## 3-hydroxy-3-isohexenylglutaryl-CoA/hydroxy-methylglutaryl-CoA lyase (liuE), Pseudomonas aeruginosa [Q9I2A0]

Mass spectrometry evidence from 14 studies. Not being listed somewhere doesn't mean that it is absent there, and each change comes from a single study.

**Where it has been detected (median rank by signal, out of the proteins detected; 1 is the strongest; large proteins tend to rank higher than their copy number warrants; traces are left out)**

- cultured cells; rank 900 of 2900 (10 studies, middle half 750 to 1500)
- cultured cells (Pseudomonas aeruginosa with Pseudomonas phage phiKZ); rank 1700 of 3000 (2 studies, 1600 to 1800)
- cultured cells (Pseudomonas aeruginosa with Pseudomonas phage WCHPA-P1); rank 2000 of 3400 (1 study)

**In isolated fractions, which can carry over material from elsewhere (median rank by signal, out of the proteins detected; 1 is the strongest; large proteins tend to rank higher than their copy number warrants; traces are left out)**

- cultured cells, membranes; rank 1000 of 3600 (1 study)

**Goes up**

- 10 µM D3 vs DMSO, in Pseudomonas aeruginosa PAO1 cells: 1.6× (n=4)

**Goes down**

- oxaborole-resistant mutant 11 vs wild type, in Pseudomonas aeruginosa cultured in LB medium to early stationary phase: 2.2× (n=4)

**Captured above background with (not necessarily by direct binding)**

- heme probe IW02 vs DMSO, in probe-labelled, biotin-enriched proteins from Pseudomonas aeruginosa PAO1 cells: 2× (n=4)